# Zymomonas mobilis ZMO0064 (Carbohydrate-selective porin OprB)

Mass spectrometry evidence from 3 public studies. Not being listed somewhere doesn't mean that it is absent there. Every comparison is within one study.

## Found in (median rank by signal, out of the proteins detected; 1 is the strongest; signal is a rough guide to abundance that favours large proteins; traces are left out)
- cultured cells; #850 of 1500 (1 study)

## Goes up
- minimal vs rich medium, anaerobic, growth phase — Zymomonas mobilis ZM4 cells grown in minimal medium with glucose vs Zymomonas mobilis ZM4 cells grown in rich medium with glucose — quantified only in MMG anaerobic growth (n=3)
- minimal vs rich medium, anaerobic, stationary phase — Zymomonas mobilis ZM4 cells grown in minimal medium with glucose vs Zymomonas mobilis ZM4 cells grown in rich medium with glucose — quantified only in MMG anaerobic stationary (n=3)
- 6 h vs first sample during ammonium-limited shift to N2 fixation — anaerobic minimal-medium cultures of Zymomonas mobilis ZM4 grown on glucose — 1.7-fold (n=3)
- 25% hydrolysate vs minimal medium — Zymomonas mobilis ZM4 cultures grown anaerobically — 1.5-fold (n=3)
- 50% hydrolysate vs minimal medium — Zymomonas mobilis ZM4 cultures grown anaerobically — 4.9-fold (n=3)
- 100% hydrolysate vs minimal medium — Zymomonas mobilis ZM4 cultures grown anaerobically — 6.9-fold (n=3)